# PC 54:7

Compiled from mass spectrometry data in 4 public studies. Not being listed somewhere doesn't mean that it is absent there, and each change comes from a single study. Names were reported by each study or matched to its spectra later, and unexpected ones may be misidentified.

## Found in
basal ganglia (Mus musculus) [2 studies]
cerebellum (Mus musculus) [2 studies]
cerebral cortex (Mus musculus) [2 studies]
hippocampus (Mus musculus) [2 studies]
hypothalamus (Mus musculus) [2 studies]
medulla (Mus musculus) [2 studies]
midbrain (Mus musculus) [2 studies]
olfactory bulb (Mus musculus) [2 studies]
pons (Mus musculus) [2 studies]
thalamus (Mus musculus) [2 studies]
skeletal muscle (Danio rerio) [1 study]
HEK293 cells (Homo sapiens) [1 study]
brain (Mus musculus) [1 study]

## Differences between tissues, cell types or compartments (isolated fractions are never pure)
cerebellum vs cerebral cortex, in brain regions of 92-week-old wild-type C57BL/6N mice: 2-fold lower (n=16)